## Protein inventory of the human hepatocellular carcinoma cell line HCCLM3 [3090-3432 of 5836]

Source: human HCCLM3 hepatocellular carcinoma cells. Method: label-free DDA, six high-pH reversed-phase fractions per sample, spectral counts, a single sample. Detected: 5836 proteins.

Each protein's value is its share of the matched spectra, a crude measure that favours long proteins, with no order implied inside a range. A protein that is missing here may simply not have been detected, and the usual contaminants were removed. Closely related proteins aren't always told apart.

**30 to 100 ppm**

| gene | accession | name |
| --- | --- | --- |
| ACOT1 | Q86TX2 | Acyl-coenzyme A thioesterase 1 |
| ACSF3 | Q4G176 | Malonate--CoA ligase ACSF3, mitochondrial |
| ACTR10 | Q9NZ32 | Actin-related protein 10 |
| ACTR1B | P42025 | Beta-centractin |
| ACY1 | Q03154 | Aminoacylase-1 |
| AKAP10 | O43572 | A-kinase anchor protein 10, mitochondrial |
| AKR7A2 | O43488 | Aflatoxin B1 aldehyde reductase member 2 |
| ALDH5A1 | P51649 | Succinate-semialdehyde dehydrogenase, mitochondrial |
| ALG2 | Q9H553 | Alpha-1,3/1,6-mannosyltransferase ALG2 |
| AMFR | Q9UKV5 | E3 ubiquitin-protein ligase AMFR |
| AMPD3 | Q01432 | AMP deaminase 3 |
| ANAPC5 | Q9UJX4 | Anaphase-promoting complex subunit 5 |
| ARFGAP2 | Q8N6H7 | ADP-ribosylation factor GTPase-activating protein 2 |
| ARL3 | P36405 | ADP-ribosylation factor-like protein 3 |
| ASMTL | O95671 | Probable bifunctional dTTP/UTP pyrophosphatase/methyltransferase protein |
| ATF7IP | Q6VMQ6 | Activating transcription factor 7-interacting protein 1 |
| ATG13 | O75143 | Autophagy-related protein 13 |
| ATP1B3 | P54709 | Sodium/potassium-transporting ATPase subunit beta-3 |
| ATP2B4 | P23634 | Plasma membrane calcium-transporting ATPase 4 |
| ATP5ME | P56385 | ATP synthase F(0) complex subunit e, mitochondrial |
| ATP5MG | O75964 | ATP synthase F(0) complex subunit g, mitochondrial |
| ATPAF2 | Q8N5M1 | ATP synthase mitochondrial F1 complex assembly factor 2 |
| BAX | Q07812 | Apoptosis regulator BAX |
| BCAS2 | O75934 | Pre-mRNA-splicing factor SPF27 |
| BOLA2 | Q9H3K6 | BolA-like protein 2 |
| BRD2 | P25440 | Bromodomain-containing protein 2 |
| C11orf68 | Q9H3H3 | UPF0696 protein C11orf68 |
| CAMK1 | Q14012 | Calcium/calmodulin-dependent protein kinase type 1 |
| CANT1 | Q8WVQ1 | Soluble calcium-activated nucleotidase 1 |
| CAPN5 | O15484 | Calpain-5 |
| CASKIN2 | Q8WXE0 | Caskin-2 |
| CASP3 | P42574 | Caspase-3 |
| CBFB | Q13951 | Core-binding factor subunit beta |
| CC2D1A | Q6P1N0 | Coiled-coil and C2 domain-containing protein 1A |
| CCDC124 | Q96CT7 | Coiled-coil domain-containing protein 124 |
| CD99L2 | Q8TCZ2 | CD99 antigen-like protein 2 |
| CDC20 | Q12834 | Cell division cycle protein 20 homolog |
| CDC40 | O60508 | Pre-mRNA-processing factor 17 |
| CDC42EP4 | Q9H3Q1 | Cdc42 effector protein 4 |
| CDK13 | Q14004 | Cyclin-dependent kinase 13 |
| CDK7 | P50613 | Cyclin-dependent kinase 7 |
| CDK9 | P50750 | Cyclin-dependent kinase 9 |
| CEP192 | Q8TEP8 | Centrosomal protein of 192 kDa |
| CHID1 | Q9BWS9 | Chitinase domain-containing protein 1 |
| CHKA | P35790 | Choline kinase alpha |
| CHMP4A | Q9BY43 | Charged multivesicular body protein 4a |
| CHUK | O15111 | Inhibitor of nuclear factor kappa-B kinase subunit alpha |
| CLCN3 | P51790 | H(+)/Cl(-) exchange transporter 3 |
| CLU | P10909 | Clusterin |
| CMSS1 | Q9BQ75 | Protein CMSS1 |
| CNNM4 | Q6P4Q7 | Metal transporter CNNM4 |
| COA1 | Q9GZY4 | Cytochrome c oxidase assembly factor 1 homolog |
| COG1 | Q8WTW3 | Conserved oligomeric Golgi complex subunit 1 |
| CRIP2 | P52943 | Cysteine-rich protein 2 |
| CRYBG1 | Q9Y4K1 | Beta/gamma crystallin domain-containing protein 1 |
| CSNK2B | P67870 | Casein kinase II subunit beta |
| CTBP2 | P56545 | C-terminal-binding protein 2 |
| CTU1 | Q7Z7A3 | Cytoplasmic tRNA 2-thiolation protein 1 |
| CUL4A | Q13619 | Cullin-4A |
| CYB5R1 | Q9UHQ9 | NADH-cytochrome b5 reductase 1 |
| DCAF8 | Q5TAQ9 | DDB1- and CUL4-associated factor 8 |
| DEGS1 | O15121 | Sphingolipid delta(4)-desaturase DES1 |
| DENND10 | Q8TCE6 | DENN domain-containing protein 10 |
| DERL1 | Q9BUN8 | Derlin-1 |
| DGAT1 | O75907 | Diacylglycerol O-acyltransferase 1 |
| DHRS7 | Q9Y394 | Dehydrogenase/reductase SDR family member 7 |
| DHX32 | Q7L7V1 | Putative pre-mRNA-splicing factor ATP-dependent RNA helicase DHX32 |
| DHX35 | Q9H5Z1 | Probable ATP-dependent RNA helicase DHX35 |
| DIS3L2 | Q8IYB7 | DIS3-like exonuclease 2 |
| DNAAF10 | Q96MX6 | Dynein axonemal assembly factor 10 |
| DNAJB4 | Q9UDY4 | DnaJ homolog subfamily B member 4 |
| DNAJB6 | O75190 | DnaJ homolog subfamily B member 6 |
| DOHH | Q9BU89 | Deoxyhypusine hydroxylase |
| DPM1 | O60762 | Dolichol-phosphate mannosyltransferase subunit 1 |
| DUT | P33316 | Deoxyuridine 5'-triphosphate nucleotidohydrolase, mitochondrial |
| EARS2 | Q5JPH6 | Nondiscriminating glutamyl-tRNA synthetase EARS2, mitochondrial |
| ECD | O95905 | Protein ecdysoneless homolog |
| ECI1 | P42126 | Enoyl-CoA delta isomerase 1, mitochondrial |
| ECSIT | Q9BQ95 | Evolutionarily conserved signaling intermediate in Toll pathway, mitochondrial |
| EDF1 | O60869 | Endothelial differentiation-related factor 1 |
| EHMT1 | Q9H9B1 | Histone-lysine N-methyltransferase EHMT1 |
| EMC2 | Q15006 | ER membrane protein complex subunit 2 |
| EMC4 | Q5J8M3 | ER membrane protein complex subunit 4 |
| ENGASE | Q8NFI3 | Cytosolic endo-beta-N-acetylglucosaminidase |
| EOGT | Q5NDL2 | EGF domain-specific O-linked N-acetylglucosamine transferase |
| EPB41L5 | Q9HCM4 | Band 4.1-like protein 5 |
| EPDR1 | Q9UM22 | Mammalian ependymin-related protein 1 |
| ERGIC1 | Q969X5 | Endoplasmic reticulum-Golgi intermediate compartment protein 1 |
| ERGIC3 | Q9Y282 | Endoplasmic reticulum-Golgi intermediate compartment protein 3 |
| ETHE1 | O95571 | Persulfide dioxygenase ETHE1, mitochondrial |
| EXOC6 | Q8TAG9 | Exocyst complex component 6 |
| EXOSC2 | Q13868 | Exosome complex component RRP4 |
| EXOSC4 | Q9NPD3 | Exosome complex component RRP41 |
| EZH2 | Q15910 | Histone-lysine N-methyltransferase EZH2 |
| FAM83G | A6ND36 | Protein FAM83G |
| FBXO6 | Q9NRD1 | F-box only protein 6 |
| FCHO2 | Q0JRZ9 | F-BAR domain only protein 2 |
| FDFT1 | P37268 | Squalene synthase |
| FGD6 | Q6ZV73 | FYVE, RhoGEF and PH domain-containing protein 6 |
| FIBP | O43427 | Acidic fibroblast growth factor intracellular-binding protein |
| FIS1 | Q9Y3D6 | Mitochondrial fission 1 protein |
| FNBP1 | Q96RU3 | Formin-binding protein 1 |
| FPGS | Q05932 | Folylpolyglutamate synthase, mitochondrial |
| FUCA2 | Q9BTY2 | Plasma alpha-L-fucosidase |
| FUT8 | Q9BYC5 | Alpha-(1,6)-fucosyltransferase |
| GALNT5 | Q7Z7M9 | Polypeptide N-acetylgalactosaminyltransferase 5 |
| GATD3 | P0DPI2 | Glutamine amidotransferase-like class 1 domain-containing protein 3, mitochondrial |
| GCNT3 | O95395 | Beta-1,3-galactosyl-O-glycosyl-glycoprotein beta-1,6-N-acetylglucosaminyltransferase 3 |
| GDAP2 | Q9NXN4 | Ganglioside-induced differentiation-associated protein 2 |
| GGCT | O75223 | Gamma-glutamylcyclotransferase |
| GLRX | P35754 | Glutaredoxin-1 |
| GLUL | P15104 | Glutamine synthetase |
| GMIP | Q9P107 | GEM-interacting protein |
| GPATCH8 | Q9UKJ3 | G patch domain-containing protein 8 |
| GPC1 | P35052 | Glypican-1 |
| GPHN | Q9NQX3 | Gephyrin |
| GPR89A | B7ZAQ6 | Golgi pH regulator A |
| GPT2 | Q8TD30 | Alanine aminotransferase 2 |
| GSDME | O60443 | Gasdermin-E |
| GSTA1 | P08263 | Glutathione S-transferase A1 |
| GTF2E2 | P29084 | Transcription initiation factor IIE subunit beta |
| GTF2F2 | P13984 | General transcription factor IIF subunit 2 |
| GTF2H2C | Q6P1K8 | General transcription factor IIH subunit 2-like protein |
| H1-0 | P07305 | Histone H1.0 |
| HARS2 | P49590 | Histidine--tRNA ligase, mitochondrial |
| HCCS | P53701 | Holocytochrome c-type synthase |
| HDHD5 | Q9BXW7 | Haloacid dehalogenase-like hydrolase domain-containing 5 |
| HEATR6 | Q6AI08 | HEAT repeat-containing protein 6 |
| HEBP2 | Q9Y5Z4 | Heme-binding protein 2 |
| HECTD4 | Q9Y4D8 | Probable E3 ubiquitin-protein ligase HECTD4 |
| HMGB3 | O15347 | High mobility group protein B3 |
| HMGN1 | P05114 | Non-histone chromosomal protein HMG-14 |
| IBA57 | Q5T440 | Iron-sulfur cluster assembly factor IBA57, mitochondrial |
| IFNGR1 | P15260 | Interferon gamma receptor 1 |
| INPP4A | Q96PE3 | Inositol polyphosphate-4-phosphatase type I A |
| INTS7 | Q9NVH2 | Integrator complex subunit 7 |
| IST1 | P53990 | IST1 homolog |
| JAG1 | P78504 | Protein jagged-1 |
| KDSR | Q06136 | 3-ketodihydrosphingosine reductase |
| KIAA2013 | Q8IYS2 | Uncharacterized protein KIAA2013 |
| KIF1B | O60333 | Kinesin-like protein KIF1B |
| KIRREL1 | Q96J84 | Kin of IRRE-like protein 1 |
| KLHDC4 | Q8TBB5 | Kelch domain-containing protein 4 |
| KPNA3 | O00505 | Importin subunit alpha-4 |
| LAMP1 | P11279 | Lysosome-associated membrane glycoprotein 1 |
| LDLR | P01130 | Low-density lipoprotein receptor |
| LRP8 | Q14114 | Low-density lipoprotein receptor-related protein 8 |
| LRPAP1 | P30533 | Alpha-2-macroglobulin receptor-associated protein |
| LRSAM1 | Q6UWE0 | E3 ubiquitin-protein ligase LRSAM1 |
| LTBR | P36941 | Tumor necrosis factor receptor superfamily member 3 |
| MAD1L1 | Q9Y6D9 | Mitotic spindle assembly checkpoint protein MAD1 |
| MAD2L1 | Q13257 | Mitotic spindle assembly checkpoint protein MAD2A |
| MAIP1 | Q8WWC4 | m-AAA protease-interacting protein 1, mitochondrial |
| MAP4K3 | Q8IVH8 | Mitogen-activated protein kinase kinase kinase kinase 3 |
| MAP7D1 | Q3KQU3 | MAP7 domain-containing protein 1 |
| MAPK3 | P27361 | Mitogen-activated protein kinase 3 |
| MED17 | Q9NVC6 | Mediator of RNA polymerase II transcription subunit 17 |
| MELK | Q14680 | Maternal embryonic leucine zipper kinase |
| MFGE8 | Q08431 | Lactadherin |
| MFN2 | O95140 | Mitofusin-2 |
| MICU1 | Q9BPX6 | Calcium uptake protein 1, mitochondrial |
| MINPP1 | Q9UNW1 | Multiple inositol polyphosphate phosphatase 1 |
| MOB1A | Q9H8S9 | MOB kinase activator 1A |
| MPC2 | O95563 | Mitochondrial pyruvate carrier 2 |
| MRPL13 | Q9BYD1 | Large ribosomal subunit protein uL13m |
| MRPL27 | Q9P0M9 | Large ribosomal subunit protein bL27m |
| MRPL4 | Q9BYD3 | Large ribosomal subunit protein uL4m |
| MRPL46 | Q9H2W6 | Large ribosomal subunit protein mL46 |
| MRPL53 | Q96EL3 | Large ribosomal subunit protein mL53 |
| MRPS11 | P82912 | Small ribosomal subunit protein uS11m |
| MRPS18A | Q9NVS2 | Large ribosomal subunit protein mL66 |
| MRPS2 | Q9Y399 | Small ribosomal subunit protein uS2m |
| MRPS31 | Q92665 | Small ribosomal subunit protein mS31 |
| MRPS7 | Q9Y2R9 | Small ribosomal subunit protein uS7m |
| MT-ND5 | P03915 | NADH-ubiquinone oxidoreductase chain 5 |
| MTERF3 | Q96E29 | Transcription termination factor 3, mitochondrial |
| MTMR2 | Q13614 | Phosphatidylinositol-3,5-bisphosphate 3-phosphatase MTMR2 |
| MVK | Q03426 | Mevalonate kinase |
| N4BP1 | O75113 | NEDD4-binding protein 1 |
| NAA35 | Q5VZE5 | N-alpha-acetyltransferase 35, NatC auxiliary subunit |
| NACC1 | Q96RE7 | Nucleus accumbens-associated protein 1 |
| NADK2 | Q4G0N4 | NAD kinase 2, mitochondrial |
| NCDN | Q9UBB6 | Neurochondrin |
| NDE1 | Q9NXR1 | Nuclear distribution protein nudE homolog 1 |
| NDUFA13 | Q9P0J0 | NADH dehydrogenase [ubiquinone] 1 alpha subcomplex subunit 13 |
| NDUFB8 | O95169 | NADH dehydrogenase [ubiquinone] 1 beta subcomplex subunit 8, mitochondrial |
| NEK6 | Q9HC98 | Serine/threonine-protein kinase Nek6 |
| NEMF | O60524 | Ribosome quality control complex subunit NEMF |
| NENF | Q9UMX5 | Neudesin |
| NHEJ1 | Q9H9Q4 | Non-homologous end-joining factor 1 |
| NIPSNAP2 | O75323 | Protein NipSnap homolog 2 |
| NME7 | Q9Y5B8 | Nucleoside diphosphate kinase homolog 7 |
| NTMT1 | Q9BV86 | N-terminal Xaa-Pro-Lys N-methyltransferase 1 |
| OS9 | Q13438 | Protein OS-9 |
| OSBPL2 | Q9H1P3 | Oxysterol-binding protein-related protein 2 |
| OTUD6B | Q8N6M0 | Deubiquitinase OTUD6B |
| PACSIN3 | Q9UKS6 | Protein kinase C and casein kinase substrate in neurons protein 3 |
| PAG1 | Q9NWQ8 | Phosphoprotein associated with glycosphingolipid-enriched microdomains 1 |
| PAIP1 | Q9H074 | Polyadenylate-binding protein-interacting protein 1 |
| PALS1 | Q8N3R9 | Protein PALS1 |
| PANK4 | Q9NVE7 | 4'-phosphopantetheine phosphatase |
| PCCB | P05166 | Propionyl-CoA carboxylase beta chain, mitochondrial |
| PCNT | O95613 | Pericentrin |
| PDCD4 | Q53EL6 | Programmed cell death protein 4 |
| PEA15 | Q15121 | Astrocytic phosphoprotein PEA-15 |
| PEG10 | Q86TG7 | Retrotransposon-derived protein PEG10 |
| PELO | Q9BRX2 | Protein pelota homolog |
| PEX11B | O96011 | Peroxisomal membrane protein 11B |
| PFDN4 | Q9NQP4 | Prefoldin subunit 4 |
| PGM2L1 | Q6PCE3 | Glucose 1,6-bisphosphate synthase |
| PIEZO1 | Q92508 | Piezo-type mechanosensitive ion channel component 1 |
| PIP4P2 | Q8N4L2 | Type 2 phosphatidylinositol 4,5-bisphosphate 4-phosphatase |
| PLCB1 | Q9NQ66 | 1-phosphatidylinositol 4,5-bisphosphate phosphodiesterase beta-1 |
| PLD1 | Q13393 | Phospholipase D1 |
| PLEKHF2 | Q9H8W4 | Pleckstrin homology domain-containing family F member 2 |
| PMS2 | P54278 | Mismatch repair endonuclease PMS2 |
| PMVK | Q15126 | Phosphomevalonate kinase |
| PNPLA2 | Q96AD5 | Patatin-like phospholipase domain-containing protein 2 |
| POF1B | Q8WVV4 | Protein POF1B |
| POFUT2 | Q9Y2G5 | GDP-fucose protein O-fucosyltransferase 2 |
| POLE | Q07864 | DNA polymerase epsilon catalytic subunit A |
| POLR1F | Q3B726 | DNA-directed RNA polymerase I subunit RPA43 |
| POLR2D | O15514 | DNA-directed RNA polymerase II subunit RPB4 |
| POLR3C | Q9BUI4 | DNA-directed RNA polymerase III subunit RPC3 |
| PPAN | Q9NQ55 | Suppressor of SWI4 1 homolog |
| PPIF | P30405 | Peptidyl-prolyl cis-trans isomerase F, mitochondrial |
| PPP2R5A | Q15172 | Serine/threonine-protein phosphatase 2A 56 kDa regulatory subunit alpha isoform |
| PRIM1 | P49642 | DNA primase small subunit |
| PRIM2 | P49643 | DNA primase large subunit |
| PRKAB1 | Q9Y478 | 5'-AMP-activated protein kinase subunit beta-1 |
| PRORP | O15091 | Mitochondrial ribonuclease P catalytic subunit |
| PSMB7 | Q99436 | Proteasome subunit beta type-7 |
| PSMG2 | Q969U7 | Proteasome assembly chaperone 2 |
| PTDSS2 | Q9BVG9 | Phosphatidylserine synthase 2 |
| PTGFRN | Q9P2B2 | Prostaglandin F2 receptor negative regulator |
| PTP4A2 | Q12974 | Protein tyrosine phosphatase type IVA 2 |
| PTPN9 | P43378 | Tyrosine-protein phosphatase non-receptor type 9 |
| PVR | P15151 | Poliovirus receptor |
| PYCARD | Q9ULZ3 | Apoptosis-associated speck-like protein containing a CARD |
| QRSL1 | Q9H0R6 | Glutamyl-tRNA(Gln) amidotransferase subunit A, mitochondrial |
| RACGAP1 | Q9H0H5 | Rac GTPase-activating protein 1 |
| RAD23A | P54725 | UV excision repair protein RAD23 homolog A |
| RAPGEF1 | Q13905 | Rap guanine nucleotide exchange factor 1 |
| RBM15 | Q96T37 | RNA-binding protein 15 |
| RBM15B | Q8NDT2 | Putative RNA-binding protein 15B |
| REEP5 | Q00765 | Receptor expression-enhancing protein 5 |
| RELB | Q01201 | Transcription factor RelB |
| REXO2 | Q9Y3B8 | Oligoribonuclease, mitochondrial |
| RFC1 | P35251 | Replication factor C subunit 1 |
| RHEB | Q15382 | GTP-binding protein Rheb |
| RING1 | Q06587 | E3 ubiquitin-protein ligase RING1 |
| RINT1 | Q6NUQ1 | RAD50-interacting protein 1 |
| RIPK1 | Q13546 | Receptor-interacting serine/threonine-protein kinase 1 |
| RIPOR1 | Q6ZS17 | Rho family-interacting cell polarization regulator 1 |
| RLIG1 | Q8N999 | RNA ligase 1 |
| RMDN3 | Q96TC7 | Regulator of microtubule dynamics protein 3 |
| RNF149 | Q8NC42 | E3 ubiquitin-protein ligase RNF149 |
| RNF214 | Q8ND24 | RING finger protein 214 |
| RNGTT | O60942 | mRNA-capping enzyme |
| RPIA | P49247 | Ribose-5-phosphate isomerase |
| RPP40 | O75818 | Ribonuclease P protein subunit p40 |
| RPS6KA1 | Q15418 | Ribosomal protein S6 kinase alpha-1 |
| RPUSD2 | Q8IZ73 | Pseudouridylate synthase RPUSD2 |
| RRAGB | Q5VZM2 | Ras-related GTP-binding protein B |
| RXRA | P19793 | Retinoic acid receptor RXR-alpha |
| S100A13 | Q99584 | Protein S100-A13 |
| S100P | P25815 | Protein S100-P |
| SBF1 | O95248 | Myotubularin-related protein 5 |
| SCAMP1 | O15126 | Secretory carrier-associated membrane protein 1 |
| SCO1 | O75880 | Protein SCO1 homolog, mitochondrial |
| SCO2 | O43819 | Protein SCO2 homolog, mitochondrial |
| SEC14L2 | O76054 | SEC14-like protein 2 |
| SFSWAP | Q12872 | Splicing factor, suppressor of white-apricot homolog |
| SGK2 | Q9HBY8 | Serine/threonine-protein kinase Sgk2 |
| SGPL1 | O95470 | Sphingosine-1-phosphate lyase 1 |
| SIL1 | Q9H173 | Nucleotide exchange factor SIL1 |
| SLC25A20 | O43772 | Mitochondrial carnitine/acylcarnitine carrier protein |
| SLC25A4 | P12235 | ADP/ATP translocase 1 |
| SLC38A2 | Q96QD8 | Sodium-coupled neutral amino acid symporter 2 |
| SMAP1 | Q8IYB5 | Stromal membrane-associated protein 1 |
| SMARCD1 | Q96GM5 | SWI/SNF-related matrix-associated actin-dependent regulator of chromatin subfamily D member 1 |
| SNRPE | P62304 | Small nuclear ribonucleoprotein E |
| SNX3 | O60493 | Sorting nexin-3 |
| SPAG1 | Q07617 | Sperm-associated antigen 1 |
| SPECC1L | Q69YQ0 | Cytospin-A |
| SPNS1 | Q9H2V7 | Protein spinster homolog 1 |
| SPTLC2 | O15270 | Serine palmitoyltransferase 2 |
| SQLE | Q14534 | Squalene monooxygenase |
| SRGAP1 | Q7Z6B7 | SLIT-ROBO Rho GTPase-activating protein 1 |
| STAM2 | O75886 | Signal transducing adapter molecule 2 |
| STRN3 | Q13033 | Striatin-3 |
| STXBP5 | Q5T5C0 | Syntaxin-binding protein 5 |
| SUGP1 | Q8IWZ8 | SURP and G-patch domain-containing protein 1 |
| SUGT1 | Q9Y2Z0 | Protein SGT1 homolog |
| SYNRG | Q9UMZ2 | Synergin gamma |
| SYVN1 | Q86TM6 | E3 ubiquitin-protein ligase synoviolin |
| TAB1 | Q15750 | TGF-beta-activated kinase 1 and MAP3K7-binding protein 1 |
| TAF5 | Q15542 | Transcription initiation factor TFIID subunit 5 |
| TEX2 | Q8IWB9 | Testis-expressed protein 2 |
| TGFBRAP1 | Q8WUH2 | Transforming growth factor-beta receptor-associated protein 1 |
| THG1L | Q9NWX6 | Probable tRNA(His) guanylyltransferase |
| THOC6 | Q86W42 | THO complex subunit 6 |
| TIGAR | Q9NQ88 | Fructose-2,6-bisphosphatase TIGAR |
| TIMELESS | Q9UNS1 | Protein timeless homolog |
| TIMMDC1 | Q9NPL8 | Complex I assembly factor TIMMDC1, mitochondrial |
| TMCO1 | Q9UM00 | Calcium load-activated calcium channel |
| TMED2 | Q15363 | Transmembrane emp24 domain-containing protein 2 |
| TMED4 | Q7Z7H5 | Transmembrane emp24 domain-containing protein 4 |
| TMEM126A | Q9H061 | Transmembrane protein 126A |
| TMEM165 | Q9HC07 | Putative divalent cation/proton antiporter TMEM165 |
| TMEM87A | Q8NBN3 | Transmembrane protein 87A |
| TMLHE | Q9NVH6 | Trimethyllysine dioxygenase, mitochondrial |
| TOM1L1 | O75674 | TOM1-like protein 1 |
| TPBG | Q13641 | Trophoblast glycoprotein |
| TRAF2 | Q12933 | TNF receptor-associated factor 2 |
| TRAF6 | Q9Y4K3 | TNF receptor-associated factor 6 |
| TRIM2 | Q9C040 | Tripartite motif-containing protein 2 |
| TRIR | Q9BQ61 | Telomerase RNA component interacting RNase |
| TRMT112 | Q9UI30 | Multifunctional methyltransferase subunit TRM112-like protein |
| TSC22D4 | Q9Y3Q8 | TSC22 domain family protein 4 |
| TSEN54 | Q7Z6J9 | tRNA-splicing endonuclease subunit Sen54 |
| TTC39C | Q8N584 | Tetratricopeptide repeat protein 39C |
| TTL | Q8NG68 | Tubulin--tyrosine ligase |
| TXNDC12 | O95881 | Thioredoxin domain-containing protein 12 |
| UBAP2 | Q5T6F2 | Ubiquitin-associated protein 2 |
| UBL4A | P11441 | Ubiquitin-like protein 4A |
| UBLCP1 | Q8WVY7 | Ubiquitin-like domain-containing CTD phosphatase 1 |
| UBQLN2 | Q9UHD9 | Ubiquilin-2 |
| UROD | P06132 | Uroporphyrinogen decarboxylase |
| USP34 | Q70CQ2 | Ubiquitin carboxyl-terminal hydrolase 34 |
| VBP1 | P61758 | Prefoldin subunit 3 |
| VKORC1L1 | Q8N0U8 | Vitamin K epoxide reductase complex subunit 1-like protein 1 |
| VPS28 | Q9UK41 | Vacuolar protein sorting-associated protein 28 homolog |
| VPS37A | Q8NEZ2 | Vacuolar protein sorting-associated protein 37A |
| VPS52 | Q8N1B4 | Vacuolar protein sorting-associated protein 52 homolog |
| WDR7 | Q9Y4E6 | WD repeat-containing protein 7 |
| YTHDF2 | Q9Y5A9 | YTH domain-containing family protein 2 |
| ZBTB7A | O95365 | Zinc finger and BTB domain-containing protein 7A |
| ZFYVE16 | Q7Z3T8 | Zinc finger FYVE domain-containing protein 16 |
| ZNF280C | Q8ND82 | Zinc finger protein 280C |
| ZNF512 | Q96ME7 | Zinc finger protein 512 |
| ZNG1B | Q8IUF1 | Zinc-regulated GTPase metalloprotein activator 1B |
| ZRANB2 | O95218 | Zinc finger Ran-binding domain-containing protein 2 |